**Drosophila melanogaster AspRS-m, Aspartyl-tRNA synthetase, mitochondrial, isoform A**

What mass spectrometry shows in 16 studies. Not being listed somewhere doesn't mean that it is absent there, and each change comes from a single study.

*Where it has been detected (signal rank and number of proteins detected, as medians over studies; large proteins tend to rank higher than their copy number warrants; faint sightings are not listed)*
prepupa  rank 660 of 6900 (1 study)
S2R+ cells  rank 530 of 4200 (1 study)
testis  rank 1300 of 5700 (1 study)
S2 cells  rank 810 of 1400 (1 study)
S2 cells (Drosophila melanogaster with Cricket paralysis virus)  rank 820 of 1400 (1 study)
larva  rank 1600 of 5100 (2 studies, 560 to 2700)
flight muscle  rank 1100 of 2200 (1 study)
embryo  rank 1100 of 1600 (1 study)
midgut  rank 1300 of 2400 (1 study)
head  rank 1900 of 5100 (2 studies, 1700 to 2100)

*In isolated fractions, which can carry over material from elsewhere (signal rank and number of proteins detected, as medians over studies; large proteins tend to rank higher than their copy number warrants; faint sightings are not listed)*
Kc167 cells, nucleus  rank 1000 of 3600 (1 study)

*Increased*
P. entomophila infection (16 h) vs uninfected, in dissected guts of adult female Drosophila melanogaster: 1.5-fold (n=5)

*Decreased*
salm knockdown vs wild type, in indirect flight muscles of adult Drosophila melanogaster: 1.7-fold (n=2)

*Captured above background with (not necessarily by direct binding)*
cytosolic V5-TurboID vs lacZ without TurboID, in NeutrAvidin pull-downs of biotinylated proteins from fat body of Drosophila melanogaster larvae 0 h after wing imaginal disc ablation: quantified only in cytosolic V5-TurboID (n=3)
UV crosslinked vs non-crosslinked, in oligo-dT polyA+ RNA pull-downs from Drosophila S2 cells: 4.1-fold (n=3)

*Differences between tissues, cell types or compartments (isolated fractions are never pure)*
jump muscle vs flight muscle, in Drosophila melanogaster: 2.9-fold lower (n=2)

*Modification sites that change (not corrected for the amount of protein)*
K1052 SUMOylation (diGly remnant on lysine) (Q9VJH2): 6xHis-SUMO-TR pull-down vs wild-type control pull-down, in ovaries of adult Drosophila melanogaster, Ni-affinity purified and K-GG enriched: quantified only in His-SUMO (n=3)